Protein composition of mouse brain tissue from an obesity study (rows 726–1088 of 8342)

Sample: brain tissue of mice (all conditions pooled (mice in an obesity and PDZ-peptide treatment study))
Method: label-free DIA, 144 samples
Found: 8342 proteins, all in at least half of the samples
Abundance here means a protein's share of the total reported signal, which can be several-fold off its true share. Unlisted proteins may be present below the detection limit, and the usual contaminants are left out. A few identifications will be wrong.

gene name,accession,protein,abundance (%),detected in
Dbn1,Q9QXS6,Drebrin,0.018,144/144
Cap1,P40124,Adenylyl cyclase-associated protein 1,0.018,144/144
Dlg1,Q811D0,Disks large homolog 1,0.018,144/144
Aak1,Q3UHJ0,AP2-associated protein kinase 1,0.018,144/144
Psmb4,P99026,Proteasome subunit beta type-4,0.018,144/144
Mtpn,P62774,Myotrophin,0.018,144/144
Kpnb1,P70168,Importin subunit beta-1,0.018,144/144
Tnfaip8l3,Q3TBL6,Tumor necrosis factor alpha-induced protein 8-like protein 3,0.018,133/144
Ppp1r1b,Q60829,Protein phosphatase 1 regulatory subunit 1B,0.018,144/144
Pgd,Q9DCD0,"6-phosphogluconate dehydrogenase, decarboxylating",0.018,144/144
Actn4,P57780,Alpha-actinin-4,0.018,144/144
Rpl17,Q9CPR4,Large ribosomal subunit protein uL22,0.018,144/144
Epb41l2,O70318,Band 4.1-like protein 2,0.018,144/144
Baiap2,B1AZ46,BAR/IMD domain-containing adapter protein 2,0.018,144/144
Tsn,Q62348,Translin,0.018,144/144
Actr2,P61161,Actin-related protein 2,0.018,144/144
Camk2g,A0A2I3BQP6,calcium/calmodulin-dependent protein kinase,0.018,144/144
Wasf1,Q8R5H6,Actin-binding protein WASF1,0.018,144/144
Atp8a1,P70704,Phospholipid-transporting ATPase IA,0.018,144/144
Eif4b,Q8BGD9,Eukaryotic translation initiation factor 4B,0.018,144/144
Lin7c,O88952,Protein lin-7 homolog C,0.018,144/144
Cstb,Q62426,Cystatin-B,0.018,144/144
Yars1,A2A7S7,Tyrosine--tRNA ligase,0.018,144/144
Uqcr10,Q8R1I1,Cytochrome b-c1 complex subunit 9,0.018,144/144
Samm50,Q8BGH2,Sorting and assembly machinery component 50 homolog,0.018,144/144
Pdcd6ip,Q9WU78,Programmed cell death 6-interacting protein,0.018,144/144
Psma3,O70435,Proteasome subunit alpha type-3,0.018,144/144
Ppp2r2a,Q6P1F6,Serine/threonine-protein phosphatase 2A 55 kDa regulatory subunit B alpha isoform,0.018,144/144
Ap3b2,Q9JME5,AP-3 complex subunit beta-2,0.017,144/144
Rps20,P60867,Small ribosomal subunit protein uS10,0.017,144/144
Gabra1,P62812,Gamma-aminobutyric acid receptor subunit alpha-1,0.017,144/144
Hdgfl3,Q9JMG7,Hepatoma-derived growth factor-related protein 3,0.017,144/144
Atic,Q9CWJ9,Bifunctional purine biosynthesis protein ATIC,0.017,144/144
Srm,Q64674,Spermidine synthase,0.017,144/144
Tbcb,Q9D1E6,Tubulin-folding cofactor B,0.017,144/144
Mpc2,Q9D023,Mitochondrial pyruvate carrier 2,0.017,144/144
Oat,P29758,"Ornithine aminotransferase, mitochondrial",0.017,144/144
Pls3,B1AX58,Plastin-3,0.017,144/144
Rps13,P62301,Small ribosomal subunit protein uS15,0.017,144/144
Gars1,Q9CZD3,Glycine--tRNA ligase,0.017,144/144
Dars1,Q922B2,"Aspartate--tRNA ligase, cytoplasmic",0.017,144/144
Sgta,Q8BJU0,Small glutamine-rich tetratricopeptide repeat-containing protein alpha,0.017,144/144
Acsbg1,Q99PU5,Long-chain-fatty-acid--CoA ligase ACSBG1,0.017,144/144
Set,Q9EQU5,Protein SET,0.017,144/144
Echs1,Q8BH95,"Enoyl-CoA hydratase, mitochondrial",0.017,144/144
Acsl6,Q5ICG5,Long-chain-fatty-acid--CoA ligase,0.017,144/144
Blmh,Q8R016,Bleomycin hydrolase,0.017,144/144
Ube2d2,P62838,Ubiquitin-conjugating enzyme E2 D2,0.017,144/144
Flot2,Q60634,Flotillin-2,0.017,144/144
Ndufa9,A0A0R3P9C8,"NADH dehydrogenase [ubiquinone] 1 alpha subcomplex subunit 9, mitochondrial",0.017,144/144
Rps16,P14131,Small ribosomal subunit protein uS9,0.017,144/144
Srsf7,Q8BL97,Serine/arginine-rich splicing factor 7,0.017,144/144
Pabpc1,P29341,Polyadenylate-binding protein 1,0.017,144/144
Rap2a,Q80ZJ1,Ras-related protein Rap-2a,0.017,144/144
Prnp,P04925,Major prion protein,0.017,144/144
Ddb1,Q3U1J4,DNA damage-binding protein 1,0.017,144/144
Tpt1,P63028,Translationally-controlled tumor protein,0.017,144/144
Etfa,Q99LC5,"Electron transfer flavoprotein subunit alpha, mitochondrial",0.017,144/144
Hras,Q61411,GTPase HRas,0.017,144/144
Fis1,Q9CQ92,Mitochondrial fission 1 protein,0.017,144/144
Arfgap1,V9GXM1,ADP-ribosylation factor GTPase-activating protein 1,0.017,144/144
Nceh1,Q8BLF1,Neutral cholesterol ester hydrolase 1,0.016,144/144
Ugp2,Q91ZJ5,UTP--glucose-1-phosphate uridylyltransferase,0.016,144/144
Rdx,P26043,Radixin,0.016,144/144
Cse1l,Q9ERK4,Exportin-2,0.016,144/144
Ppp1cc,P63087,Serine/threonine-protein phosphatase PP1-gamma catalytic subunit,0.016,144/144
Hnrnpc,Q9Z204,Heterogeneous nuclear ribonucleoproteins C1/C2,0.016,144/144
Gdap1,O88741,Ganglioside-induced differentiation-associated protein 1,0.016,144/144
Txnl1,Q8CDN6,Thioredoxin-like protein 1,0.016,144/144
Kcna1,P16388,Potassium voltage-gated channel subfamily A member 1,0.016,144/144
Timm9,Q9WV98,Mitochondrial import inner membrane translocase subunit Tim9,0.016,144/144
Nme1nme2,E9PZF0,Nucleoside diphosphate kinase,0.016,144/144
Dmxl2,Q8BPN8,DmX-like protein 2,0.016,144/144
Impact,O55091,Protein IMPACT,0.016,144/144
Sh3glb2,A2AWI7,Endophilin-B2,0.016,144/144
Rpl26,P61255,Large ribosomal subunit protein uL24,0.016,144/144
Pgp,Q8CHP8,Glycerol-3-phosphate phosphatase,0.016,144/144
Tceal3,Q8R0A5,Transcription elongation factor A protein-like 3,0.016,144/144
Rplp0,P14869,Large ribosomal subunit protein uL10,0.016,144/144
Adss2,P46664,Adenylosuccinate synthetase isozyme 2,0.016,144/144
Sumo3,Q9Z172,Small ubiquitin-related modifier 3,0.016,144/144
Sacm1l,Q9EP69,Phosphatidylinositol-3-phosphatase SAC1,0.016,144/144
Anp32a,O35381,Acidic leucine-rich nuclear phosphoprotein 32 family member A,0.016,144/144
Ptpn11,P35235,Tyrosine-protein phosphatase non-receptor type 11,0.016,144/144
Scamp5,Q9JKD3,Secretory carrier-associated membrane protein 5,0.016,144/144
Acyp2,P56375,Acylphosphatase-2,0.016,144/144
Ppp1ca,P62137,Serine/threonine-protein phosphatase PP1-alpha catalytic subunit,0.016,144/144
Rps11,P62281,Small ribosomal subunit protein uS17,0.016,144/144
Ehd1,Q9WVK4,EH domain-containing protein 1,0.016,144/144
Ubqln1,Q8R317,Ubiquilin-1,0.016,144/144
Capn2,O08529,Calpain-2 catalytic subunit,0.016,144/144
Acp1,Q561M1,Low molecular weight phosphotyrosine protein phosphatase,0.016,144/144
Grb2,Q60631,Growth factor receptor-bound protein 2,0.016,144/144
Mal2,Q8BI08,Protein MAL2,0.016,144/144
Dhx9,O70133,ATP-dependent RNA helicase A,0.016,144/144
Prkcsh,O08795,Glucosidase 2 subunit beta,0.016,144/144
Praf2,Q9JIG8,PRA1 family protein 2,0.016,144/144
Cyb5r3,Q9DCN2,NADH-cytochrome b5 reductase 3,0.016,144/144
Scn2a,B1AWN6,Sodium channel protein type 2 subunit alpha,0.016,144/144
Atox1,O08997,Copper transport protein ATOX1,0.016,144/144
Glrx,Q9QUH0,Glutaredoxin-1,0.016,144/144
Vps26b,Q8C0E2,Vacuolar protein sorting-associated protein 26B,0.016,144/144
Rpl22,P67984,Large ribosomal subunit protein eL22,0.016,144/144
Pvalb,P32848,Parvalbumin alpha,0.016,144/144
Epdr1,Q99M71,Mammalian ependymin-related protein 1,0.016,144/144
Pacs1,Q8K212,Phosphofurin acidic cluster sorting protein 1,0.016,144/144
Rps5,P97461,Small ribosomal subunit protein uS7,0.015,144/144
Pld3,O35405,5'-3' exonuclease PLD3,0.015,144/144
Rpl18,P35980,Large ribosomal subunit protein eL18,0.015,144/144
Dctn1,O08788,Dynactin subunit 1,0.015,144/144
Gsk3b,E9QAQ5,Glycogen synthase kinase-3 beta,0.015,144/144
Ube2k,P61087,Ubiquitin-conjugating enzyme E2 K,0.015,144/144
Etfdh,Q921G7,"Electron transfer flavoprotein-ubiquinone oxidoreductase, mitochondrial",0.015,144/144
Cnrip1,Q5M8N0,CB1 cannabinoid receptor-interacting protein 1,0.015,144/144
Pde1b,Q01065,"Dual specificity calcium/calmodulin-dependent 3',5'-cyclic nucleotide phosphodiesterase 1B",0.015,144/144
Vta1,Q9CR26,Vacuolar protein sorting-associated protein VTA1 homolog,0.015,144/144
Clu,Q06890,Clusterin,0.015,144/144
Tardbp,Q921F2,TAR DNA-binding protein 43,0.015,144/144
Gpr158,Q8C419,Metabotropic glycine receptor,0.015,144/144
Oxr1,Q4KMM3,Oxidation resistance protein 1,0.015,144/144
Cpne6,Q9Z140,Copine-6,0.015,144/144
Paics,Q9DCL9,Bifunctional phosphoribosylaminoimidazole carboxylase/phosphoribosylaminoimidazole succinocarboxamide synthetase,0.015,144/144
Dync1li2,Q6PDL0,Cytoplasmic dynein 1 light intermediate chain 2,0.015,144/144
Mthfd1,Q922D8,"C-1-tetrahydrofolate synthase, cytoplasmic",0.015,144/144
Mrpl12,Q9DB15,Large ribosomal subunit protein bL12m,0.015,144/144
Rap1gap2,A0A571BED8,RAP1 GTPase activating protein 2,0.015,144/144
Enpp6,Q8BGN3,Glycerophosphocholine cholinephosphodiesterase ENPP6,0.015,144/144
Trim2,Q9ESN6,Tripartite motif-containing protein 2,0.015,144/144
Hspa1l,P16627,Heat shock 70 kDa protein 1-like,0.015,144/144
Cyfip2,F6QD74,Cytoplasmic FMR1 interacting protein 2,0.015,144/144
Hars1,Q61035,"Histidine--tRNA ligase, cytoplasmic",0.015,144/144
Myl12b,Q3THE2,Myosin regulatory light chain 12B,0.015,144/144
Idh3g,P70404,"Isocitrate dehydrogenase [NAD] subunit gamma 1, mitochondrial",0.015,144/144
Clic4,Q9QYB1,Chloride intracellular channel protein 4,0.015,144/144
Xpo7,Q9EPK7,Exportin-7,0.015,144/144
Abi2,P62484,Abl interactor 2,0.015,144/144
Ampd2,Q9DBT5,AMP deaminase 2,0.015,144/144
Gna11,P21278,Guanine nucleotide-binding protein subunit alpha-11,0.015,144/144
Spr,Q91XH5,Sepiapterin reductase,0.015,144/144
Gmps,Q3THK7,GMP synthase [glutamine-hydrolyzing],0.015,144/144
Rplp2,P99027,Large ribosomal subunit protein P2,0.015,144/144
Gsn,P13020,Gelsolin,0.015,144/144
Lgalsl,Q8VED9,Galectin-related protein,0.015,144/144
Lta4h,P24527,Leukotriene A-4 hydrolase,0.015,144/144
Pacsin2,Q9WVE8,Protein kinase C and casein kinase substrate in neurons protein 2,0.015,144/144
Sar1a,Q99JZ4,small monomeric GTPase,0.015,144/144
Nap1l1,P28656,Nucleosome assembly protein 1-like 1,0.015,144/144
Ap2s1,P62743,AP-2 complex subunit sigma,0.015,144/144
Chmp4b,Q9D8B3,Charged multivesicular body protein 4b,0.015,144/144
Cd81,P35762,CD81 antigen,0.015,144/144
Rab5b,P61021,Ras-related protein Rab-5B,0.014,144/144
Klc1,A0A5F8MPZ2,Kinesin light chain,0.014,144/144
Khdrbs3,Q9R226,"KH domain-containing, RNA-binding, signal transduction-associated protein 3",0.014,144/144
Epb41l1,E9PV14,Erythrocyte membrane protein band 4.1 like 1,0.014,144/144
Lxn,P70202,Latexin,0.014,144/144
Psma1,Q9R1P4,Proteasome subunit alpha type-1,0.014,144/144
Abi1,Q8CBW3,Abl interactor 1,0.014,144/144
Nebl,Q9DC07,LIM zinc-binding domain-containing Nebulette,0.014,144/144
Tbca,P48428,Tubulin-specific chaperone A,0.014,144/144
Csnk2a1,Q60737,Casein kinase II subunit alpha,0.014,144/144
Macroh2a1,Q9QZQ8,Core histone macro-H2A.1,0.014,144/144
Dynll2,Q9D0M5,"Dynein light chain 2, cytoplasmic",0.014,144/144
Camkv,Q3UHL1,CaM kinase-like vesicle-associated protein,0.014,144/144
Ensa,P60840,Alpha-endosulfine,0.014,144/144
Lgi1,Q9JIA1,Leucine-rich glioma-inactivated protein 1,0.014,144/144
Eps15l1,Q60902,Epidermal growth factor receptor substrate 15-like 1,0.014,144/144
Maob,Q8BW75,Amine oxidase [flavin-containing] B,0.014,144/144
Kif21a,Q9QXL2,Kinesin-like protein KIF21A,0.014,144/144
Blvra,Q9CY64,Biliverdin reductase A,0.014,144/144
Ttyh1,Q9D3A9,Protein tweety homolog 1,0.014,144/144
Rab35,Q6PHN9,Ras-related protein Rab-35,0.014,144/144
Rab18,P35293,Ras-related protein Rab-18,0.014,144/144
Col4a2,P08122,Collagen alpha-2(IV) chain,0.014,144/144
Jam3,Q9D8B7,Junctional adhesion molecule C,0.014,144/144
Psip1,Q99JF8,PC4 and SFRS1-interacting protein,0.014,144/144
Ncam2,O35136,Neural cell adhesion molecule 2,0.014,144/144
Aspa,Q8R3P0,Aspartoacylase,0.014,144/144
Ctnna2,Q61301,Catenin alpha-2,0.014,144/144
Cyfip1,Q7TMB8,Cytoplasmic FMR1-interacting protein 1,0.014,144/144
Opalin,Q7M750,Opalin,0.014,144/144
Sh3bgrl,Q9JJU8,Adapter Sh3bgrl,0.014,144/144
Ube2i,P63280,SUMO-conjugating enzyme UBC9,0.014,144/144
Sfpq,Q8VIJ6,"Splicing factor, proline- and glutamine-rich",0.014,144/144
Nmral1,Q8K2T1,NmrA-like family domain-containing protein 1,0.014,144/144
Cops4,O88544,COP9 signalosome complex subunit 4,0.014,144/144
Rpl11,Q9CXW4,Large ribosomal subunit protein uL5,0.014,144/144
Acaa2,Q8BWT1,"3-ketoacyl-CoA thiolase, mitochondrial",0.014,144/144
Pi4ka,E9Q3L2,Phosphatidylinositol 4-kinase alpha,0.014,144/144
Dync1i1,O88485,Cytoplasmic dynein 1 intermediate chain 1,0.014,144/144
Scp2,P32020,Sterol carrier protein 2,0.014,144/144
Arpc3,Q9JM76,Actin-related protein 2/3 complex subunit 3,0.014,144/144
Psmb5,O55234,Proteasome subunit beta type-5,0.014,144/144
Aqp4,P55088,Aquaporin-4,0.014,144/144
Hexb,P20060,Beta-hexosaminidase subunit beta,0.013,144/144
Rabggta,Q9JHK4,Geranylgeranyl transferase type-2 subunit alpha,0.013,144/144
Myo1d,Q5SYD0,Unconventional myosin-Id,0.013,144/144
Ncs1,Q8BNY6,Neuronal calcium sensor 1,0.013,144/144
Ccdc88a,Q5SNZ0,Girdin,0.013,144/144
Ddx5,Q61656,Probable ATP-dependent RNA helicase DDX5,0.013,144/144
Rps3a,P97351,Small ribosomal subunit protein eS1,0.013,144/144
Svip,Q3UZP4,Small VCP/p97-interacting protein,0.013,144/144
Epn1,Q80VP1,Epsin-1,0.013,144/144
Psmd2,Q8VDM4,26S proteasome non-ATPase regulatory subunit 2,0.013,144/144
Tln2,A0A1L1SQ51,Talin 2,0.013,144/144
Slc6a9,P28571,Sodium- and chloride-dependent glycine transporter 1,0.013,144/144
Pccb,Q99MN9,"Propionyl-CoA carboxylase beta chain, mitochondrial",0.013,144/144
Tfg,Q9Z1A1,TFG protein,0.013,144/144
Cd200,O54901,OX-2 membrane glycoprotein,0.013,144/144
S100a13,P97352,Protein S100-A13,0.013,144/144
Gstz1,Q9WVL0,Maleylacetoacetate isomerase,0.013,144/144
Tpp2,Q64514,Tripeptidyl-peptidase 2,0.013,144/144
Add3,Q9QYB5,Gamma-adducin,0.013,144/144
Myef2,Q8C854,Myelin expression factor 2,0.013,144/144
Hnrnpab,Q99020,Heterogeneous nuclear ribonucleoprotein A/B,0.013,144/144
Slc8a1,G3X9J1,Sodium/calcium exchanger 1,0.013,144/144
Wdr7,Q920I9,WD repeat-containing protein 7,0.013,144/144
Nrcam,Q810U4,Neuronal cell adhesion molecule,0.013,144/144
Pa2g4,P50580,Proliferation-associated protein 2G4,0.013,144/144
Brk1,Q91VR8,Protein BRICK1,0.013,144/144
Septin9,Q80UG5,Septin-9,0.013,144/144
Ndufb9,Q9CQJ8,NADH dehydrogenase [ubiquinone] 1 beta subcomplex subunit 9,0.013,144/144
Epb41,P48193,Protein 4.1,0.013,144/144
Septin4,P28661,Septin-4,0.013,144/144
Prkar2b,P31324,cAMP-dependent protein kinase type II-beta regulatory subunit,0.013,144/144
Pfkl,P12382,"ATP-dependent 6-phosphofructokinase, liver type",0.013,144/144
Eci1,P42125,"Enoyl-CoA delta isomerase 1, mitochondrial",0.013,144/144
Hdgf,P51859,Hepatoma-derived growth factor,0.013,144/144
Pgrmc2,Q80UU9,Membrane-associated progesterone receptor component 2,0.013,144/144
Actn1,A1BN54,F-actin cross-linking protein,0.013,144/144
Fkbp4,P30416,Peptidyl-prolyl cis-trans isomerase FKBP4,0.013,144/144
Rph3a,P47708,Rabphilin-3A,0.013,144/144
Dclk1,Q9JLM8,Serine/threonine-protein kinase DCLK1,0.013,144/144
Uchl3,Q9JKB1,Ubiquitin carboxyl-terminal hydrolase isozyme L3,0.013,144/144
Rpl27,P61358,Large ribosomal subunit protein eL27,0.013,144/144
Psmb7,P70195,Proteasome subunit beta type-7,0.013,144/144
Dync1i2,Q3TPJ8,Cytoplasmic dynein 1 intermediate chain 2,0.013,144/144
Ctnnb1,Q02248,Catenin beta-1,0.013,144/144
Phpt1,Q9DAK9,14 kDa phosphohistidine phosphatase,0.013,144/144
Pcp4l1,Q6W8Q3,Purkinje cell protein 4-like protein 1,0.013,144/144
Lama3,Q61789,Laminin subunit alpha-3,0.013,144/144
Ptma,P26350,Prothymosin alpha,0.013,144/144
Dctn3,Q9Z0Y1,Dynactin subunit 3,0.013,144/144
Rab13,Q9DD03,Ras-related protein Rab-13,0.013,144/144
Aldh1a1,P24549,Aldehyde dehydrogenase 1A1,0.013,144/144
Cygb,Q9CX80,Cytoglobin,0.013,144/144
Gps1,G3UXW9,COP9 signalosome complex subunit 1,0.013,144/144
Txnrd1,Q9JMH6,"Thioredoxin reductase 1, cytoplasmic",0.013,144/144
Ganab,Q8BHN3,Neutral alpha-glucosidase AB,0.013,144/144
Rps28,P62858,Small ribosomal subunit protein eS28,0.013,144/144
Mcu,Q3UMR5,"Calcium uniporter protein, mitochondrial",0.013,144/144
Pdia6,Q3TML0,Protein disulfide-isomerase A6,0.013,144/144
Rps26,P62855,Small ribosomal subunit protein eS26,0.013,144/144
Strap,Q9Z1Z2,Serine-threonine kinase receptor-associated protein,0.013,144/144
Pip5k1c,F8WHW6,1-phosphatidylinositol-4-phosphate 5-kinase,0.013,144/144
Map2k4,P47809,Dual specificity mitogen-activated protein kinase kinase 4,0.012,144/144
Dnaja1,P63037,DnaJ homolog subfamily A member 1,0.012,144/144
Dtd1,Q9DD18,D-aminoacyl-tRNA deacylase 1,0.012,144/144
Iars2,Q8BIJ6,"Isoleucine--tRNA ligase, mitochondrial",0.012,144/144
Lmnb1,P14733,Lamin-B1,0.012,144/144
Cdip1,Q9DB75,Cell death-inducing p53-target protein 1,0.012,144/144
Gabarapl2,P60521,Gamma-aminobutyric acid receptor-associated protein-like 2,0.012,144/144
Hibch,Q8QZS1,"3-hydroxyisobutyryl-CoA hydrolase, mitochondrial",0.012,144/144
Ddx39b,Q9Z1N5,Spliceosome RNA helicase Ddx39b,0.012,144/144
Rnh1,Q91VI7,Ribonuclease inhibitor,0.012,144/144
Rps21,Q9CQR2,Small ribosomal subunit protein eS21,0.012,144/144
Aldoart2,A6ZI47,Fructose-bisphosphate aldolase,0.012,144/144
Acot1,O55137,Acyl-coenzyme A thioesterase 1,0.012,144/144
Snx3,Q78ZM0,,0.012,144/144
Kcnab2,P62482,Voltage-gated potassium channel subunit beta-2,0.012,144/144
Rpl9,P51410,Large ribosomal subunit protein uL6,0.012,144/144
Tmx2,Q9D710,Thioredoxin-related transmembrane protein 2,0.012,144/144
Pcyt2,Q922E4,Ethanolamine-phosphate cytidylyltransferase,0.012,144/144
Erh,P84089,Enhancer of rudimentary homolog,0.012,144/144
Ccdc6,D3YZP9,Coiled-coil domain-containing protein 6,0.012,144/144
Sgip1,Q8VD37,SH3-containing GRB2-like protein 3-interacting protein 1,0.012,144/144
Pnpo,Q91XF0,Pyridoxine-5'-phosphate oxidase,0.012,144/144
Apoa2,P09813,Apolipoprotein A-II,0.012,144/144
Apoo,Q9DCZ4,MICOS complex subunit Mic26,0.012,144/144
Dnaja2,Q9QYJ0,DnaJ homolog subfamily A member 2,0.012,144/144
Acad9,Q8JZN5,"Complex I assembly factor ACAD9, mitochondrial",0.012,144/144
Wasf3,Q8VHI6,Actin-binding protein WASF3,0.012,144/144
Rack1,P68040,Small ribosomal subunit protein RACK1,0.012,144/144
Rad23b,P54728,UV excision repair protein RAD23 homolog B,0.012,144/144
Rps8,P62242,Small ribosomal subunit protein eS8,0.012,144/144
Rtcb,Q99LF4,RNA-splicing ligase RtcB homolog,0.012,144/144
Psma6,Q9QUM9,Proteasome subunit alpha type-6,0.012,144/144
Vcl,Q64727,Vinculin,0.012,144/144
Cadm1,Q8R5M8,Cell adhesion molecule 1,0.012,144/144
Git1,Q68FF6,ARF GTPase-activating protein GIT1,0.012,144/144
Lrpprc,Q6PB66,"Leucine-rich PPR motif-containing protein, mitochondrial",0.012,144/144
Hspa2,P17156,Heat shock-related 70 kDa protein 2,0.012,144/144
Pfn2,Q9JJV2,Profilin-2,0.012,144/144
Erlin2,Q8BFZ9,Erlin-2,0.012,144/144
Snx1,Q6NZD2,Sorting nexin-1,0.012,144/144
P4hb,P09103,Protein disulfide-isomerase,0.012,144/144
Rpl35a,O55142,Large ribosomal subunit protein eL33,0.012,144/144
Snx12,Q3TGS7,Sorting nexin 12,0.012,144/144
Rpl5,P47962,Large ribosomal subunit protein uL18,0.012,144/144
G6pdx,Q00612,Glucose-6-phosphate 1-dehydrogenase X,0.012,144/144
Fyn,P39688,Tyrosine-protein kinase Fyn,0.012,144/144
Atad3a,Q925I1,ATPase family AAA domain-containing protein 3A,0.012,144/144
Ndufb1,P0DN34,NADH dehydrogenase [ubiquinone] 1 beta subcomplex subunit 1,0.012,144/144
Tpm4,Q6IRU2,Tropomyosin alpha-4 chain,0.012,144/144
Rpsa,P14206,Small ribosomal subunit protein uS2,0.012,144/144
Scn2b,Q56A07,Sodium channel regulatory subunit beta-2,0.012,144/144
Sccpdh,Q8R127,Saccharopine dehydrogenase-like oxidoreductase,0.012,144/144
Grpel1,Q99LP6,"GrpE protein homolog 1, mitochondrial",0.012,144/144
Acot7,Q91V12,Cytosolic acyl coenzyme A thioester hydrolase,0.012,144/144
Hnrnpul2,Q00PI9,Heterogeneous nuclear ribonucleoprotein U-like protein 2,0.012,144/144
Map1lc3a,Q91VR7,Microtubule-associated protein 1 light chain 3 alpha,0.011,143/144
Cask,O70589,Peripheral plasma membrane protein CASK,0.011,144/144
Lgi3,Q8K406,Leucine-rich repeat LGI family member 3,0.011,144/144
Kif1a,A0A087WQE8,plus-end-directed kinesin ATPase,0.011,144/144
Ppp1r9a,H3BJD6,Neurabin-1,0.011,144/144
Pex5l,F8SLQ1,PEX5-related protein,0.011,144/144
Pcca,Q91ZA3,"Propionyl-CoA carboxylase alpha chain, mitochondrial",0.011,144/144
Cops7a,Q9CZ04,COP9 signalosome complex subunit 7a,0.011,144/144
Homer1,Q9Z2Y3,Homer protein homolog 1,0.011,144/144
Actn2,Q9JI91,Alpha-actinin-2,0.011,144/144
Wdr37,Q8CBE3,WD repeat-containing protein 37,0.011,144/144
Slc25a18,Q9DB41,Mitochondrial glutamate carrier 2,0.011,144/144
Rpl19,P84099,Large ribosomal subunit protein eL19,0.011,144/144
Ppa2,Q91VM9,"Inorganic pyrophosphatase 2, mitochondrial",0.011,144/144
Ctnna1,P26231,Catenin alpha-1,0.011,144/144
Stx7,O70439,Syntaxin-7,0.011,144/144
Cacna2d2,Q6PHS9,Voltage-dependent calcium channel subunit alpha-2/delta-2,0.011,144/144
Mtfp1,Q9CRB8,Mitochondrial fission process protein 1,0.011,144/144
Hp1bp3,Q3TEA8,Heterochromatin protein 1-binding protein 3,0.011,144/144
Ddx3x,Q62167,ATP-dependent RNA helicase DDX3X,0.011,144/144
Naxe,Q8K4Z3,NAD(P)H-hydrate epimerase,0.011,144/144
Caskin1,Q6P9K8,Caskin-1,0.011,144/144
Psmb2,Q9R1P3,Proteasome subunit beta type-2,0.011,144/144
Slc6a17,Q8BJI1,Sodium-dependent neutral amino acid transporter SLC6A17,0.011,144/144
Serpinb1a,Q9D154,Leukocyte elastase inhibitor A,0.011,144/144
Prkar1a,Q9DBC7,cAMP-dependent protein kinase type I-alpha regulatory subunit,0.011,144/144
Cox7b,P56393,"Cytochrome c oxidase subunit 7B, mitochondrial",0.011,144/144
Me3,Q8BMF3,"NADP-dependent malic enzyme, mitochondrial",0.011,144/144
Cfl2,P45591,Cofilin-2,0.011,144/144
Psmd11,Q8BG32,26S proteasome non-ATPase regulatory subunit 11,0.011,144/144
Hnrnpr,Q8VHM5,Heterogeneous nuclear ribonucleoprotein Q,0.011,144/144
Kcnj10,Q9JM63,ATP-sensitive inward rectifier potassium channel 10,0.011,144/144
Pkp4,Q68FH0,Plakophilin-4,0.011,144/144
Gng3,P63216,Guanine nucleotide-binding protein G(I)/G(S)/G(O) subunit gamma-3,0.011,144/144
Dbnl,Q62418,Drebrin-like protein,0.011,144/144
Rpl30,P62889,Large ribosomal subunit protein eL30,0.011,144/144
Serpinb6,Q60854,Serpin B6,0.011,144/144
Ckmt2,Q6P8J7,"Creatine kinase S-type, mitochondrial",0.011,144/144
Supt6h,Q62383,Transcription elongation factor SPT6,0.011,144/144
Clip2,Q9Z0H8,CAP-Gly domain-containing linker protein 2,0.011,144/144
Arl8b,Q9CQW2,ADP-ribosylation factor-like protein 8B,0.011,144/144
Macf1,B1ARU4,Actin cross-linking family 7,0.011,144/144
Ewsr1,Q61545,RNA-binding protein EWS,0.011,144/144
Vgf,Q0VGU4,Neurosecretory protein VGF,0.011,144/144
Kiaa0513,Q8R0A7,Uncharacterized protein KIAA0513,0.011,144/144
Ogt,Q8CGY8,UDP-N-acetylglucosamine--peptide N-acetylglucosaminyltransferase 110 kDa subunit,0.011,144/144
Naxd,Q9CZ42,ATP-dependent (S)-NAD(P)H-hydrate dehydratase,0.011,144/144
Mpc1,P63030,Mitochondrial pyruvate carrier 1,0.011,144/144
Gng4,P50153,Guanine nucleotide-binding protein G(I)/G(S)/G(O) subunit gamma-4,0.011,144/144
Rps7,P62082,Small ribosomal subunit protein eS7,0.011,144/144
Phf20l1,A0A2R8VHV1,PHD finger protein 20-like protein 1,0.011,132/144
Hpx,Q91X72,Hemopexin,0.011,144/144
Hyou1,Q9JKR6,Hypoxia up-regulated protein 1,0.011,144/144
Ykt6,Q9CQW1,Synaptobrevin homolog YKT6,0.011,144/144